## fcl GDP-L-fucose synthase, Escherichia coli [P32055]

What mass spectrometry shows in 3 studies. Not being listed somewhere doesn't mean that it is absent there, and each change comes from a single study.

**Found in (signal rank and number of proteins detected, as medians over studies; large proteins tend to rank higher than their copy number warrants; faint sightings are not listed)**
- biofilm: no. 1700 of 2400 (1 study)
- SNU-C5 cells (Homo sapiens with Escherichia coli): no. 5100 of 9100 (1 study)

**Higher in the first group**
- biofilms of Escherichia coli strain Ec223; TMN vs water control: 3.1x (n=4)
- biofilms of Escherichia coli variant TMN_1 derived from strain Ec223; TMN vs water control: 2.2x (n=4)
- biofilms of Escherichia coli variant TMN_2 derived from strain Ec1655 vs biofilms of Escherichia coli strain Ec1655; TMN-selected variant TMN_2 vs parental strain, both water controls: 3.7x (n=4)
- human SNU-C5 colorectal cancer cells; EPEC-1 TirAA infection (2 h) vs uninfected: 50x (n=2)

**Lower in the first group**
- engineered E. coli strain MX203 cultures; 0.05 mM IPTG vs no IPTG, phaB plasmid: 8.4x (n=3)
- engineered E. coli strain MX203 cultures; 0.5 mM IPTG vs no IPTG, phaB plasmid: quantified only in phaB uninduced (n=3)